Title: CELE_T23B12.8 (Cys_knot domain-containing protein), Caenorhabditis elegans

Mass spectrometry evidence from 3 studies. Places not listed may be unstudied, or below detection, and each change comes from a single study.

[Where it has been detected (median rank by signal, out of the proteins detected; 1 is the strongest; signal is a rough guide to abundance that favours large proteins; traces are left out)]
- adult worm | rank 1100 of 1900 (1 study)

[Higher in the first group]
- single whole adult Caenorhabditis elegans worms | adult day 10 vs adult day 5 | 2.5× (n=10)
- whole L1 larvae of Caenorhabditis elegans lin-52(n771) mutants | UV-B (60 mJ/cm2, 6 h) vs mock treatment | 1.8× (n=5)
- soluble fraction of lysate from non-synchronized hsp-17 deletion Caenorhabditis elegans heated at 37 °C | added Sip1 vs no added chaperone | 1.6× (n=4)

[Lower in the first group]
- single whole aged Caenorhabditis elegans worms | mobility class C vs mobility class A | 3.7× (n=10)
- single whole aged Caenorhabditis elegans worms | mobility class C vs mobility class B | 2.7× (n=10)